Title: Rap1b – Ras-related protein Rap-1b, Rattus norvegicus

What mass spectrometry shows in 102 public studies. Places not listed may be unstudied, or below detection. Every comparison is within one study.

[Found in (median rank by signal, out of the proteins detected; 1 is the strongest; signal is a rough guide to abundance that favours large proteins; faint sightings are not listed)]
  glomerulus	no. 30 of 6200 (1 study)
  spleen	no. 80 of 2600 (1 study)
  kidney tubules	no. 140 of 5900 (1 study)
  lung	no. 150 of 5100 (3 studies, 63 to 380)
  bone marrow mesenchymal stromal cells	no. 210 of 7300 (1 study)
  INS-1 832/13 cells	no. 260 of 3200 (1 study)
  cardiac fibroblasts	no. 260 of 2800 (1 study)
  INS-1E cells	no. 400 of 6300 (2 studies, 250 to 550)
  cortical neurons	no. 320 of 3300 (2 studies, 230 to 420)
  spinal dorsal horn	no. 230 of 1700 (1 study)
  biotube graft	no. 230 of 1600 (1 study)
  NR8383 cells	no. 390 of 3700 (2 studies, 140 to 640)
  kidney	no. 460 of 4000 (6 studies, 280 to 870)
  medial amygdala	no. 510 of 4500 (1 study)
  cerebral cortex	no. 490 of 3900 (1 study)
  RCS cells	no. 450 of 3400 (1 study)
  hippocampus	no. 500 of 4000 (9 studies, middle half 360 to 1400)
  frontal cortex	no. 610 of 5800 (2 studies, 580 to 640)
  cultured neuronal cells	no. 640 of 6300 (1 study)
  blood	no. 310 of 1400 (1 study)
  colon	no. 360 of 1800 (1 study)
  neocortex	no. 500 of 3300 (1 study)
  astrocytes	no. 430 of 2200 (2 studies, 190 to 670)
  oligodendrocyte precursor cells	no. 560 of 3400 (1 study)
  INS-1 cells	no. 680 of 5000 (1 study)
  testis	no. 550 of 3000 (4 studies, 240 to 1000)
  ovary	no. 500 of 2400 (1 study)
  medial prefrontal cortex	no. 700 of 4500 (1 study)
  skeletal muscle	no. 540 of 2600 (2 studies, 500 to 580)
  R28 cells	no. 740 of 4200 (1 study)
  spinal cord	no. 900 of 5500 (4 studies, 140 to 1600)
  primitive heart tube	no. 1100 of 7100 (1 study)
  cardiomyocyte-neuron co-culture	no. 630 of 2500 (1 study)
  heart primordium	no. 1100 of 7200 (1 study)
  cardiomyocytes	no. 780 of 3500 (4 studies, 390 to 1300)
  skin	no. 390 of 780 (1 study)
  liver	no. 790 of 3000 (12 studies, middle half 580 to 1100)
  C6 cells	no. 480 of 1100 (2 studies, 190 to 770)
  brain	no. 820 of 3000 (8 studies, middle half 480 to 1100)
  thymus	no. 940 of 3800 (1 study)
  heart left ventricle	no. 880 of 3300 (4 studies, 330 to 940)
  retina	no. 410 of 690 (1 study)
  neurointermediate lobe of pituitary	no. 1500 of 7400 (2 studies, 780 to 2200)
  plantaris muscle	no. 610 of 1100 (1 study)
  primary hepatocytes	no. 870 of 2200 (1 study)
  urine	no. 820 of 1900 (1 study)
  heart	no. 1300 of 4100 (10 studies, middle half 620 to 1600)
  trigeminal ganglion	no. 1400 of 4800 (1 study)
  PC12 cells	no. 1100 of 2700 (2 studies, 940 to 1200)
  NR8383 macrophages	no. 760 of 1300 (1 study)
  atrial cardiomyocytes	no. 1600 of 4400 (1 study)
  heart ventricle	no. 1300 of 2100 (1 study)
  nucleus accumbens	no. 2200 of 5900 (2 studies, 770 to 3600)
  right ventricle	no. 2200 of 5300 (1 study)
  submandibular gland	no. 2200 of 4700 (1 study)
  right atrium	no. 2500 of 5700 (1 study)
  lateral septum	no. 2000 of 3800 (1 study)
  left ventricle	no. 2500 of 5400 (1 study)
  left atrium	no. 2900 of 5600 (1 study)

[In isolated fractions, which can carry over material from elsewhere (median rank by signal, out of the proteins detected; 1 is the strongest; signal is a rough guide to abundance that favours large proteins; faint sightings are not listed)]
  INS-1E cells, membranes	no. 290 of 9300 (1 study)
  L6 myoblasts, membranes	no. 360 of 6200 (1 study)
  INS-1E cells, nucleus	no. 460 of 9300 (1 study)
  frontal cortex, synaptosomes	no. 420 of 6700 (1 study)
  hippocampus, synaptoneurosomes	no. 350 of 3800 (1 study)
  cardiomyocytes, membranes and myofilaments	no. 220 of 1500 (1 study)
  liver, microsomes	no. 530 of 5400 (1 study)
  cultured neurons, membranes	no. 370 of 2300 (1 study)
  striatum, membranes	no. 380 of 2400 (1 study)
  PC12 cells, culture medium	no. 370 of 1600 (2 studies, 350 to 400)
  spermatids, manchette	no. 440 of 1700 (1 study)
  cultured neuronal cells, culture medium	no. 630 of 2900 (1 study)

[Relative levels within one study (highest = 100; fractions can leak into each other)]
  lung 100, spleen 75, brain 64, kidney 39, down to skeletal muscle 15
  lung 100, kidney 51, testis 33, skeletal muscle 26
  fractions of INS-1E cells: nucleus 100, membranes 94, whole 94, cytoplasm 5

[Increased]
  Tbx18 transduction vs GFP transduction — neonatal rat ventricular myocytes in culture — 1.3x (n=5)

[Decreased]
  3 days of differentiation vs undifferentiated myoblasts — membrane-enriched fraction of rat L6 myoblast cell line differentiated into myotubes — 1.4x (n=3)
  7-day myotubes vs undifferentiated myoblasts — membrane-enriched fraction of rat L6 myoblast cell line differentiated into myotubes — 1.9x (n=3)

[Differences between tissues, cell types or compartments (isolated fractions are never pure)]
  synaptic vesicle fraction vs synaptosome fraction — Rattus norvegicus brain — 2.1x higher (n=3)
  brain vs liver — Rattus norvegicus — 1.6x higher (n=3)
  cytoplasm vs total lysate — Rattus norvegicus INS-1E cells — 24x lower (n=3)
  kidney vs lung — Rattus norvegicus — 2.3x lower (n=8, technical repeats)
  kidney vs liver — Rattus norvegicus — 1.6x higher (n=3)
  tubules vs glomeruli, after ex vivo perifusion — Rattus norvegicus — 2.6x lower (n=3)
  liver vs brain — Rattus norvegicus — 3.6x lower (n=8, technical repeats)
  lung vs kidney — Rattus norvegicus — 1.8x higher (n=4)
  skeletal muscle vs liver, both fresh frozen — Rattus norvegicus — 2.2x lower (n=4)
  leg muscle vs kidney — Rattus norvegicus — 1.8x lower (n=4)
  testis vs liver, both fresh frozen — Rattus norvegicus — 1.6x higher (n=4)
  testis vs kidney — Rattus norvegicus — 1.5x lower (n=4)